**Polar metabolites in the mouse dorsal vagal complex after focused microwave fixation**

The dorsal vagal complex is a brainstem region that contains the nucleus of the solitary tract and the dorsal motor nucleus of the vagus, and it relays signals between the gut and the brain. It was dissected from mice killed by focused microwave fixation, which inactivates enzymes within a second. Polar metabolites were then extracted and measured by gas chromatography–mass spectrometry after derivatization.

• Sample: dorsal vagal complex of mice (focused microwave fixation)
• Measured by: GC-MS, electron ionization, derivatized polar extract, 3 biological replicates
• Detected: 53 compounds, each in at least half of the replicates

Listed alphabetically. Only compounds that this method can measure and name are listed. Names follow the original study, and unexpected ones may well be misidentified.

• 2-Ketoisocaproic acid
• 2-Oxoglutaric acid
• 3-Phosphoglyceric acid
• Adenine
• Alanine
• Aspartic acid
• beta-Alanine
• Cholesterol
• Citric acid
• Creatinine
• Dehydroascorbic acid
• Dihydroxyacetone phosphate
• Fructose
• Fumaric acid
• GABA
• Galactose
• Glucose
• Glucose 6-phosphate
• Glutamic acid
• Glutamine
• Glycerol 1-phosphate
• Glycine
• Glycogen
• Glycolic acid
• Hypotaurine
• Lactic acid
• Leucine or Isoleucine
• Lysine
• Malic acid
• Methionine
• myo-Inositol
• N-Acetylaspartic acid
• Nicotinamide
• Palmitic acid
• Pantothenic acid
• Phenylalanine
• Phosphoenolpyruvic acid
• Phosphoric acid
• Proline
• Pyrophosphate
• Pyruvic acid
• Ribose
• Ribose 5-phosphate
• Serine
• Sorbitol
• Stearic acid
• Succinic acid
• Taurine
• Threonic acid
• Threonine
• Tryptophan
• Tyrosine
• Valine

This small region yields a set of central carbon metabolites, amino acids and glycogen.